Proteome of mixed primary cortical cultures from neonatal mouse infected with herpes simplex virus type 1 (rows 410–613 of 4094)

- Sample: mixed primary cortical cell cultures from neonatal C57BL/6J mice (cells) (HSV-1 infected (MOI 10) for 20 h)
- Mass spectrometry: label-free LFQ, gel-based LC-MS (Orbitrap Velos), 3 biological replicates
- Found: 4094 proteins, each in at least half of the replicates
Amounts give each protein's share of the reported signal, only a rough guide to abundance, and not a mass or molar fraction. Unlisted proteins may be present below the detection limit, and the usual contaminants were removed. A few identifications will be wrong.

| rank | gene name | accession | name | abundance (%) | found in |
| --- | --- | --- | --- | --- | --- |
| 410 | Eif3b | Q8JZQ9 | Eukaryotic translation initiation factor 3 subunit B | 0.037 | 3/3 |
| 411 | Lap3 | Q9CPY7 | Cytosol aminopeptidase | 0.037 | 3/3 |
| 412 | Pitpna | P53810 | Phosphatidylinositol transfer protein alpha isoform | 0.037 | 3/3 |
| 413 | Lrrc59 | Q922Q8 | Leucine-rich repeat-containing protein 59 | 0.037 | 3/3 |
| 414 | Sh3bgrl | Q9JJU8 | Adapter Sh3bgrl | 0.037 | 3/3 |
| 415 | Rdx | P26043 | Radixin | 0.037 | 3/3 |
| 416 | Ivd | Q9JHI5 | Isovaleryl-CoA dehydrogenase, mitochondrial | 0.037 | 3/3 |
| 417 | Ddah2 | Q99LD8 | Putative hydrolase DDAH2 | 0.037 | 3/3 |
| 418 | Hint1 | P70349 | Adenosine 5'-monophosphoramidase HINT1 | 0.037 | 3/3 |
| 419 | Smc1a | Q9CU62 | Structural maintenance of chromosomes protein 1A | 0.036 | 3/3 |
| 420 | Lta4h | P24527 | Leukotriene A-4 hydrolase | 0.036 | 3/3 |
| 421 | Upf1 | Q9EPU0 | Regulator of nonsense transcripts 1 | 0.036 | 3/3 |
| 422 | Skp1 | Q9WTX5 | S-phase kinase-associated protein 1 | 0.036 | 3/3 |
| 423 | Hmgcs1 | Q8JZK9 | Hydroxymethylglutaryl-CoA synthase, cytoplasmic | 0.036 | 3/3 |
| 424 | Pgm1 | Q9D0F9 | Phosphoglucomutase-1 | 0.036 | 3/3 |
| 425 | Gdpd1 | Q9CRY7 | Lysophospholipase D GDPD1 | 0.036 | 3/3 |
| 426 | Dclk1 | Q9JLM8 | Serine/threonine-protein kinase DCLK1 | 0.036 | 3/3 |
| 427 | Park7 | Q99LX0 | Parkinson disease protein 7 homolog | 0.036 | 3/3 |
| 428 | Ran | P62827 | GTP-binding nuclear protein Ran | 0.036 | 3/3 |
| 429 | Aldh2 | P47738 | Aldehyde dehydrogenase, mitochondrial | 0.036 | 3/3 |
| 430 | Fkbp4 | P30416 | Peptidyl-prolyl cis-trans isomerase FKBP4 | 0.036 | 3/3 |
| 431 | Psmd7 | P26516 | 26S proteasome non-ATPase regulatory subunit 7 | 0.035 | 3/3 |
| 432 | Erlin2 | Q8BFZ9 | Erlin-2 | 0.035 | 3/3 |
| 433 | Dctn1 | O08788 | Dynactin subunit 1 | 0.035 | 3/3 |
| 434 | Fdps | Q920E5 | Farnesyl pyrophosphate synthase | 0.035 | 3/3 |
| 435 | Psmb6 | Q60692 | Proteasome subunit beta type-6 | 0.035 | 3/3 |
| 436 | Gsr | P47791 | Glutathione reductase, mitochondrial | 0.035 | 3/3 |
| 437 | Cat | P24270 | Catalase | 0.034 | 3/3 |
| 438 | Hspa4l | P48722 | Heat shock 70 kDa protein 4L | 0.034 | 3/3 |
| 439 | Hars1 | Q61035 | Histidine--tRNA ligase, cytoplasmic | 0.034 | 3/3 |
| 440 | Acadm | P45952 | Medium-chain specific acyl-CoA dehydrogenase, mitochondrial | 0.034 | 3/3 |
| 441 | Rab5c | P35278 | Ras-related protein Rab-5C | 0.034 | 3/3 |
| 442 | Rpl18a | P62717 | Large ribosomal subunit protein eL20 | 0.034 | 3/3 |
| 443 | Rps12 | P63323 | Small ribosomal subunit protein eS12 | 0.034 | 3/3 |
| 444 | Acaa2 | Q8BWT1 | 3-ketoacyl-CoA thiolase, mitochondrial | 0.034 | 3/3 |
| 445 | Aldh7a1 | Q9DBF1 | Alpha-aminoadipic semialdehyde dehydrogenase | 0.034 | 3/3 |
| 446 | G6pdx | Q00612 | Glucose-6-phosphate 1-dehydrogenase X | 0.034 | 3/3 |
| 447 | Eif2s3x | Q9Z0N1 | Eukaryotic translation initiation factor 2 subunit 3, X-linked | 0.034 | 3/3 |
| 448 | Dbn1 | Q9QXS6 | Drebrin | 0.034 | 3/3 |
| 449 | Psmd1 | Q3TXS7 | 26S proteasome non-ATPase regulatory subunit 1 | 0.034 | 3/3 |
| 450 | Ndufv1 | Q91YT0 | NADH dehydrogenase [ubiquinone] flavoprotein 1, mitochondrial | 0.033 | 3/3 |
| 451 | Slc1a3 | P56564 | Excitatory amino acid transporter 1 | 0.033 | 3/3 |
| 452 | Hnrnpm | Q9D0E1 | Heterogeneous nuclear ribonucleoprotein M | 0.033 | 3/3 |
| 453 | Dstn | Q9R0P5 | Destrin | 0.033 | 3/3 |
| 454 | Dlat | Q8BMF4 | Dihydrolipoyllysine-residue acetyltransferase component of pyruvate dehydrogenase complex, mitochondrial | 0.033 | 3/3 |
| 455 | Ndrg2 | Q9QYG0 | Protein NDRG2 | 0.033 | 3/3 |
| 456 | Actr1a | P61164 | Alpha-centractin | 0.033 | 3/3 |
| 457 | Ap1g1 | P22892 | AP-1 complex subunit gamma-1 | 0.033 | 3/3 |
| 458 | Por | P37040 | NADPH--cytochrome P450 reductase | 0.033 | 3/3 |
| 459 | Fubp1 | Q91WJ8 | Far upstream element-binding protein 1 | 0.033 | 3/3 |
| 460 | Flnc | Q8VHX6 | Filamin-C | 0.033 | 3/3 |
| 461 | Mat2a | Q3THS6 | S-adenosylmethionine synthase isoform type-2 | 0.033 | 3/3 |
| 462 | Ddx1 | Q91VR5 | ATP-dependent RNA helicase DDX1 | 0.033 | 3/3 |
| 463 | Lamp2 | P17047 | Lysosome-associated membrane glycoprotein 2 | 0.033 | 3/3 |
| 464 | Rps8 | P62242 | Small ribosomal subunit protein eS8 | 0.033 | 3/3 |
| 465 | Asrgl1 | Q8C0M9 | Isoaspartyl peptidase/L-asparaginase | 0.032 | 3/3 |
| 466 | Smarcc2 | Q6PDG5 | SWI/SNF complex subunit SMARCC2 | 0.032 | 3/3 |
| 467 | Rtn3 | Q9ES97 | Reticulon-3 | 0.032 | 3/3 |
| 468 | Nomo1 | Q6GQT9 | BOS complex subunit NOMO1 | 0.032 | 3/3 |
| 469 | Eef1d | P57776 | Elongation factor 1-delta | 0.032 | 3/3 |
| 470 | Psmb7 | P70195 | Proteasome subunit beta type-7 | 0.032 | 3/3 |
| 471 | Cacybp | Q9CXW3 | Calcyclin-binding protein | 0.032 | 3/3 |
| 472 | Glod4 | Q9CPV4 | Glyoxalase domain-containing protein 4 | 0.032 | 3/3 |
| 473 | Srsf7 | Q8BL97 | Serine/arginine-rich splicing factor 7 | 0.032 | 3/3 |
| 474 | Pa2g4 | P50580 | Proliferation-associated protein 2G4 | 0.031 | 3/3 |
| 475 | Snrpd3 | P62320 | Small nuclear ribonucleoprotein Sm D3 | 0.031 | 3/3 |
| 476 | Kars1 | Q99MN1 | Lysine--tRNA ligase | 0.031 | 3/3 |
| 477 | Trim28 | Q62318 | Transcription intermediary factor 1-beta | 0.031 | 3/3 |
| 478 | Etfdh | Q921G7 | Electron transfer flavoprotein-ubiquinone oxidoreductase, mitochondrial | 0.031 | 3/3 |
| 479 | Sf3b1 | Q99NB9 | Splicing factor 3B subunit 1 | 0.031 | 3/3 |
| 480 | Septin9 | Q80UG5 | Septin-9 | 0.031 | 3/3 |
| 481 | Capzb | P47757 | F-actin-capping protein subunit beta | 0.031 | 3/3 |
| 482 | Pdhb | Q9D051 | Pyruvate dehydrogenase E1 component subunit beta, mitochondrial | 0.031 | 3/3 |
| 483 | Nes | Q6P5H2 | Nestin | 0.031 | 3/3 |
| 484 | Xpo1 | Q6P5F9 | Exportin-1 | 0.031 | 3/3 |
| 485 | Get3 | O54984 | ATPase GET3 | 0.031 | 3/3 |
| 486 | Dctn2 | Q99KJ8 | Dynactin subunit 2 | 0.031 | 3/3 |
| 487 | Tardbp | Q921F2 | TAR DNA-binding protein 43 | 0.031 | 3/3 |
| 488 | Rps7 | P62082 | Small ribosomal subunit protein eS7 | 0.031 | 3/3 |
| 489 | Ak2 | Q9WTP6 | Adenylate kinase 2, mitochondrial | 0.031 | 3/3 |
| 490 | Rps25 | P62852 | Small ribosomal subunit protein eS25 | 0.031 | 3/3 |
| 491 | Fus | P56959 | RNA-binding protein FUS | 0.03 | 3/3 |
| 492 | Hyou1 | Q9JKR6 | Hypoxia up-regulated protein 1 | 0.03 | 3/3 |
| 493 | Snrnp200 | Q6P4T2 | U5 small nuclear ribonucleoprotein 200 kDa helicase | 0.03 | 3/3 |
| 494 | Copb1 | Q9JIF7 | Coatomer subunit beta | 0.03 | 3/3 |
| 495 | Acsbg1 | Q99PU5 | Long-chain-fatty-acid--CoA ligase ACSBG1 | 0.03 | 3/3 |
| 496 | Rps16 | P14131 | Small ribosomal subunit protein uS9 | 0.03 | 3/3 |
| 497 | Rab10 | P61027 | Ras-related protein Rab-10 | 0.03 | 3/3 |
| 498 | Clic1 | Q9Z1Q5 | Chloride intracellular channel protein 1 | 0.03 | 3/3 |
| 499 | Naca | Q60817 | Nascent polypeptide-associated complex subunit alpha | 0.03 | 3/3 |
| 500 | Nap1l1 | P28656 | Nucleosome assembly protein 1-like 1 | 0.03 | 3/3 |
| 501 | Esd | Q9R0P3 | S-formylglutathione hydrolase | 0.03 | 3/3 |
| 502 | Numa1 | E9Q7G0 | Nuclear mitotic apparatus protein 1 | 0.029 | 3/3 |
| 503 | Rpl9 | P51410 | Large ribosomal subunit protein uL6 | 0.029 | 3/3 |
| 504 | Khdrbs1 | Q60749 | KH domain-containing, RNA-binding, signal transduction-associated protein 1 | 0.029 | 3/3 |
| 505 | Erh | P84089 | Enhancer of rudimentary homolog | 0.029 | 3/3 |
| 506 | Ddb1 | Q3U1J4 | DNA damage-binding protein 1 | 0.029 | 3/3 |
| 507 | Myo6 | Q64331 | Unconventional myosin-VI | 0.029 | 3/3 |
| 508 | Rtcb | Q99LF4 | RNA-splicing ligase RtcB homolog | 0.029 | 3/3 |
| 509 | Cotl1 | Q9CQI6 | Coactosin-like protein | 0.029 | 3/3 |
| 510 | Rap1gds1 | E9Q912 | Rap1 GTPase-GDP dissociation stimulator 1 | 0.029 | 3/3 |
| 511 | Dpp3 | Q99KK7 | Dipeptidyl peptidase 3 | 0.029 | 3/3 |
| 512 | Glul | P15105 | Glutamine synthetase | 0.029 | 3/3 |
| 513 | Psmd6 | Q99JI4 | 26S proteasome non-ATPase regulatory subunit 6 | 0.029 | 3/3 |
| 514 | Ndufa8 | Q9DCJ5 | NADH dehydrogenase [ubiquinone] 1 alpha subcomplex subunit 8 | 0.029 | 3/3 |
| 515 | Pcbp1 | P60335 | Poly(rC)-binding protein 1 | 0.029 | 3/3 |
| 516 | Nsfl1c | Q9CZ44 | NSFL1 cofactor p47 | 0.029 | 3/3 |
| 517 | Hsd17b12 | O70503 | Very-long-chain 3-oxoacyl-CoA reductase | 0.029 | 3/3 |
| 518 | Mtpn | P62774 | Myotrophin | 0.029 | 3/3 |
| 519 | Tmpo | Q61029 | Lamina-associated polypeptide 2, isoforms beta/delta/epsilon/gamma | 0.029 | 3/3 |
| 520 | Atp6v0d1 | P51863 | V-type proton ATPase subunit d 1 | 0.028 | 3/3 |
| 521 | Echs1 | Q8BH95 | Enoyl-CoA hydratase, mitochondrial | 0.028 | 3/3 |
| 522 | Pdha1 | P35486 | Pyruvate dehydrogenase E1 component subunit alpha, somatic form, mitochondrial | 0.028 | 3/3 |
| 523 | Yars1 | Q91WQ3 | Tyrosine--tRNA ligase, cytoplasmic | 0.028 | 3/3 |
| 524 | Khsrp | Q3U0V1 | Far upstream element-binding protein 2 | 0.028 | 3/3 |
| 525 | Ap1b1 | O35643 | AP-1 complex subunit beta-1 | 0.028 | 3/3 |
| 526 | Psmd12 | Q9D8W5 | 26S proteasome non-ATPase regulatory subunit 12 | 0.028 | 3/3 |
| 527 | Psap | Q61207 | Prosaposin | 0.028 | 3/3 |
| 528 | Ppa1 | Q9D819 | Inorganic pyrophosphatase | 0.028 | 3/3 |
| 529 | Psmc3 | O88685 | 26S proteasome regulatory subunit 6A | 0.028 | 3/3 |
| 530 | Parp1 | P11103 | Poly [ADP-ribose] polymerase 1 | 0.027 | 3/3 |
| 531 | Api5 | O35841 | Apoptosis inhibitor 5 | 0.027 | 3/3 |
| 532 | H1-3 | P43277 | Histone H1.3 | 0.027 | 3/3 |
| 533 | Txnl1 | Q8CDN6 | Thioredoxin-like protein 1 | 0.027 | 3/3 |
| 534 | Tfrc | Q62351 | Transferrin receptor protein 1 | 0.027 | 3/3 |
| 535 | Trim2 | Q9ESN6 | Tripartite motif-containing protein 2 | 0.027 | 3/3 |
| 536 | Rap1b | Q99JI6 | Ras-related protein Rap-1b | 0.027 | 3/3 |
| 537 | Fkbp3 | Q62446 | Peptidyl-prolyl cis-trans isomerase FKBP3 | 0.027 | 3/3 |
| 538 | Tmsb4x | P20065 | Thymosin beta-4 | 0.027 | 3/3 |
| 539 | Dcakd | Q8BHC4 | Dephospho-CoA kinase domain-containing protein | 0.027 | 3/3 |
| 540 | Snrpa | Q62189 | U1 small nuclear ribonucleoprotein A | 0.027 | 3/3 |
| 541 | Hnrnpa0 | Q9CX86 | Heterogeneous nuclear ribonucleoprotein A0 | 0.027 | 3/3 |
| 542 | Ola1 | Q9CZ30 | Obg-like ATPase 1 | 0.027 | 3/3 |
| 543 | H3-3a/H3-5 | P84244 | Histone H3.3 | 0.026 | 3/3 |
| 544 | Ndufv2 | Q9D6J6 | NADH dehydrogenase [ubiquinone] flavoprotein 2, mitochondrial | 0.026 | 3/3 |
| 545 | Hsd17b10 | O08756 | 3-hydroxyacyl-CoA dehydrogenase type-2 | 0.026 | 3/3 |
| 546 | Ube2l3 | P68037 | Ubiquitin-conjugating enzyme E2 L3 | 0.026 | 3/3 |
| 547 | Ppid | Q9CR16 | Peptidyl-prolyl cis-trans isomerase D | 0.026 | 3/3 |
| 548 | Iqgap1 | Q9JKF1 | Ras GTPase-activating-like protein IQGAP1 | 0.026 | 3/3 |
| 549 | Eif4a3 | Q91VC3 | Eukaryotic initiation factor 4A-III | 0.026 | 3/3 |
| 550 | Sf3b3 | Q921M3 | Splicing factor 3B subunit 3 | 0.026 | 3/3 |
| 551 | Ndufb10 | Q9DCS9 | NADH dehydrogenase [ubiquinone] 1 beta subcomplex subunit 10 | 0.026 | 3/3 |
| 552 | Lmna | P48678 | Prelamin-A/C | 0.026 | 3/3 |
| 553 | Rab6a | P35279 | Ras-related protein Rab-6A | 0.026 | 3/3 |
| 554 | Ddx17 | Q501J6 | Probable ATP-dependent RNA helicase DDX17 | 0.026 | 3/3 |
| 555 | Cox5b | P19536 | Cytochrome c oxidase subunit 5B, mitochondrial | 0.026 | 3/3 |
| 556 | Ptms | Q9D0J8 | Parathymosin | 0.026 | 3/3 |
| 557 | Ddx3x/D1Pas1 | Q62167 | ATP-dependent RNA helicase DDX3X | 0.026 | 3/3 |
| 558 | Naxe | Q8K4Z3 | NAD(P)H-hydrate epimerase | 0.026 | 3/3 |
| 559 | Glrx3 | Q9CQM9 | Glutaredoxin-3 | 0.026 | 3/3 |
| 560 | Psmb4 | P99026 | Proteasome subunit beta type-4 | 0.026 | 3/3 |
| 561 | Mfge8 | P21956 | Lactadherin | 0.026 | 3/3 |
| 562 | Sars1 | P26638 | Serine--tRNA ligase, cytoplasmic | 0.026 | 3/3 |
| 563 | Ppp1r7 | Q3UM45 | Protein phosphatase 1 regulatory subunit 7 | 0.026 | 3/3 |
| 564 | Dcps | Q9DAR7 | m7GpppX diphosphatase | 0.026 | 3/3 |
| 565 | Rpl13a | P19253 | Large ribosomal subunit protein uL13 | 0.025 | 3/3 |
| 566 | Supt16h | Q920B9 | FACT complex subunit SPT16 | 0.025 | 3/3 |
| 567 | C1qbp | O35658 | Complement component 1 Q subcomponent-binding protein, mitochondrial | 0.025 | 3/3 |
| 568 | Pdxk | Q8K183 | Pyridoxal kinase | 0.025 | 3/3 |
| 569 | Nasp | Q99MD9 | Nuclear autoantigenic sperm protein | 0.025 | 3/3 |
| 570 | Aco1 | P28271 | Cytoplasmic aconitate hydratase | 0.025 | 3/3 |
| 571 | Tra2b | P62996 | Transformer-2 protein homolog beta | 0.025 | 3/3 |
| 572 | Smc3 | Q9CW03 | Structural maintenance of chromosomes protein 3 | 0.025 | 3/3 |
| 573 | Gm2a | Q60648 | Ganglioside GM2 activator | 0.025 | 3/3 |
| 574 | Psme1 | P97371 | Proteasome activator complex subunit 1 | 0.025 | 3/3 |
| 575 | Gnb2 | P62880 | Guanine nucleotide-binding protein G(I)/G(S)/G(T) subunit beta-2 | 0.025 | 3/3 |
| 576 | Rpl13 | P47963 | Large ribosomal subunit protein eL13 | 0.025 | 3/3 |
| 577 | Arl8a | Q8VEH3 | ADP-ribosylation factor-like protein 8A | 0.025 | 3/3 |
| 578 | Gstm5 | P48774 | Glutathione S-transferase Mu 5 | 0.025 | 3/3 |
| 579 | Iars1 | Q8BU30 | Isoleucine--tRNA ligase, cytoplasmic | 0.025 | 3/3 |
| 580 | Pafah1b3 | Q61205 | Platelet-activating factor acetylhydrolase IB subunit alpha1 | 0.025 | 3/3 |
| 581 | Twf1 | Q91YR1 | Twinfilin-1 | 0.025 | 3/3 |
| 582 | Arcn1 | Q5XJY5 | Coatomer subunit delta | 0.024 | 3/3 |
| 583 | Copg1 | Q9QZE5 | Coatomer subunit gamma-1 | 0.024 | 3/3 |
| 584 | Impdh2 | P24547 | Inosine-5'-monophosphate dehydrogenase 2 | 0.024 | 3/3 |
| 585 | Tpp2 | Q64514 | Tripeptidyl-peptidase 2 | 0.024 | 3/3 |
| 586 | Ckap5 | A2AGT5 | Cytoskeleton-associated protein 5 | 0.024 | 3/3 |
| 587 | Myo18a | Q9JMH9 | Unconventional myosin-XVIIIa | 0.024 | 3/3 |
| 588 | Rps14 | P62264 | Small ribosomal subunit protein uS11 | 0.024 | 3/3 |
| 589 | Elavl2 | Q60899 | ELAV-like protein 2 | 0.024 | 3/3 |
| 590 | Atp6v1e1 | P50518 | V-type proton ATPase subunit E 1 | 0.024 | 3/3 |
| 591 | Rala | P63321 | Ras-related protein Ral-A | 0.024 | 3/3 |
| 592 | Eci1 | P42125 | Enoyl-CoA delta isomerase 1, mitochondrial | 0.024 | 3/3 |
| 593 | Rps17 | P63276 | Small ribosomal subunit protein eS17 | 0.024 | 3/3 |
| 594 | Pafah1b1 | P63005 | Platelet-activating factor acetylhydrolase IB subunit beta | 0.023 | 3/3 |
| 595 | Fis1 | Q9CQ92 | Mitochondrial fission 1 protein | 0.023 | 3/3 |
| 596 | Pcca | Q91ZA3 | Propionyl-CoA carboxylase alpha chain, mitochondrial | 0.023 | 3/3 |
| 597 | Impa1 | O55023 | Inositol monophosphatase 1 | 0.023 | 3/3 |
| 598 | Psmc2 | P46471 | 26S proteasome regulatory subunit 7 | 0.023 | 3/3 |
| 599 | Actc1/Actg2/Acta2/… | P68033 | Actin, alpha cardiac muscle 1 | 0.023 | 3/3 |
| 600 | Anp32e | P97822 | Acidic leucine-rich nuclear phosphoprotein 32 family member E | 0.023 | 3/3 |
| 601 | Lman2 | Q9DBH5 | Vesicular integral-membrane protein VIP36 | 0.023 | 3/3 |
| 602 | Ndufa10 | Q99LC3 | NADH dehydrogenase [ubiquinone] 1 alpha subcomplex subunit 10, mitochondrial | 0.023 | 3/3 |
| 603 | Atp5mg | Q9CPQ8 | ATP synthase F(0) complex subunit g, mitochondrial | 0.023 | 3/3 |
| 604 | Apex1 | P28352 | DNA repair nuclease/redox regulator APEX1 | 0.023 | 3/3 |
| 605 | Rida | P52760 | 2-iminobutanoate/2-iminopropanoate deaminase | 0.023 | 2/3 |
| 606 | Snrpd2 | P62317 | Small nuclear ribonucleoprotein Sm D2 | 0.023 | 3/3 |
| 607 | Pfkm | P47857 | ATP-dependent 6-phosphofructokinase, muscle type | 0.023 | 3/3 |
| 608 | Aldh5a1 | Q8BWF0 | Succinate-semialdehyde dehydrogenase, mitochondrial | 0.022 | 3/3 |
| 609 | Copa | Q8CIE6 | Coatomer subunit alpha | 0.022 | 3/3 |
| 610 | Pafah1b2 | Q61206 | Platelet-activating factor acetylhydrolase IB subunit alpha2 | 0.022 | 3/3 |
| 611 | RTRAF | Q9CQE8 | RNA transcription, translation and transport factor protein | 0.022 | 3/3 |
| 612 | Nek7 | Q9ES74 | Serine/threonine-protein kinase Nek7 | 0.022 | 3/3 |
| 613 | Snrnp70 | Q62376 | U1 small nuclear ribonucleoprotein 70 kDa | 0.022 | 3/3 |